**NAPRT, Nicotinate phosphoribosyltransferase, Gallus gallus [A0A1D5PSP4]**

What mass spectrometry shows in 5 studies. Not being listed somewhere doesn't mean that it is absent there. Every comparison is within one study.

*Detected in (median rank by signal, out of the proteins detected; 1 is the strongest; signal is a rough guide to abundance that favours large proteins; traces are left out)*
* liver | no. 2100 of 5300 (1 study)
* chondrogenic micromass culture | no. 3000 of 5900 (1 study)
* DT40 cells | no. 2500 of 4100 (1 study)
* bursa of Fabricius (Gallus gallus with Reticuloendotheliosis virus) | no. 3300 of 5600 (1 study)
* brain | no. 4000 of 6300 (1 study)

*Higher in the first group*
* day 6 vs day 1 of chondrogenic culture [chondrogenic micromass cultures from chicken embryonic limb bud chondroprogenitor cells]: 1.9× (n=3)